hmgb3 High mobility group box 3 in Xenopus tropicalis [A0A803K4Z4]

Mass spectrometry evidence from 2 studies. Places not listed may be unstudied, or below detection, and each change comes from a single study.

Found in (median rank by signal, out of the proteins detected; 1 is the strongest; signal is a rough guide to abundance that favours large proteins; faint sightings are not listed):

  back skin | #400 of 2100 (1 study)
  embryo | #450 of 1900 (1 study)
  toe tip | #870 of 2300 (1 study)
  toe tip with claw | #1000 of 2100 (1 study)

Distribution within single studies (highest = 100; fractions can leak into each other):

  back skin 100, toe tip 29, toe tip with claw 24

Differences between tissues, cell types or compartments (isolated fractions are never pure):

  clawless outer toe tips vs back skin [Xenopus tropicalis]: 3.5-fold lower (n=3)
  clawed inner toe tips vs back skin [Xenopus tropicalis]: 4.1-fold lower (n=3)